rpsB (Small ribosomal subunit protein uS2) in Pseudomonas putida

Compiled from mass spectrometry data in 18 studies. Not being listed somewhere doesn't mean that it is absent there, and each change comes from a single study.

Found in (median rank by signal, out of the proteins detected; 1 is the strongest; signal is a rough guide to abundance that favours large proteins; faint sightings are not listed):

* cultured cells — no. 37 of 2000 (17 studies, middle half 31 to 59)

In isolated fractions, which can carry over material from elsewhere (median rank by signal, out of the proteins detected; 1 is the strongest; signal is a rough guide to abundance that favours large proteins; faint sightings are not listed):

* cultured cells, membranes — no. 40 of 2400 (1 study)

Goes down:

* membrane-enriched fraction of cultured Pseudomonas putida BIRD-1 ΔaepXVW mutant cells | 2-aminoethylphosphonate as sole phosphorus source vs low phosphate | 2.4-fold (n=3)
* Pseudomonas putida KT2440 isoprenol-producing CRISPRi strains | CRISPRi of PP_0812, PP_0815 vs control strain | 1.5-fold (n=3)
* Pseudomonas putida KT2440 CRISPRi strains engineered for isoprenol production | CRISPRi PP_0368+PP_0751+PP_0812+PP_0815 vs control strain | 1.5-fold (n=3)
* Pseudomonas putida KT2440 CRISPRi strains engineered for isoprenol production | CRISPRi PP_0368+PP_0812+PP_0813+PP_0815 vs control strain | 1.5-fold (n=3)
* Pseudomonas putida KT2440 CRISPRi strains engineered for isoprenol production | CRISPRi PP_0368+PP_0812+PP_0815+PP_2136 vs control strain | 1.5-fold (n=3)
* Pseudomonas putida KT2440 CRISPRi strains engineered for isoprenol production | CRISPRi PP_0813+PP_0814+PP_0815 vs control strain | 1.9-fold (n=3)